== Rattus norvegicus Bmerb1, bMERB domain-containing protein 1 ==

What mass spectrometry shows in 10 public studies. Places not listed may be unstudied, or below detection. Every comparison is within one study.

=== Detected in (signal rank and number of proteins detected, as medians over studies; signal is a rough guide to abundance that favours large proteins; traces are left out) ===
lateral septum: #1500 of 3800 (1 study)
neurointermediate lobe of pituitary: #2100 of 7400 (2 studies, 1600 to 2600)
medial amygdala: #2800 of 4500 (1 study)
hippocampus: #4000 of 8500 (2 studies, 3900 to 4000)
spinal cord: #3500 of 6000 (2 studies, 3000 to 4000)

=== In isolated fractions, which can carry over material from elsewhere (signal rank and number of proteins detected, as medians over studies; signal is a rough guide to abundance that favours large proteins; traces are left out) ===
brain, synaptic vesicles: #710 of 3200 (1 study)

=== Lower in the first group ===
cultured cortical neurons of rat; Staufen2 knockdown vs control shRNA: 2.1x (n=4)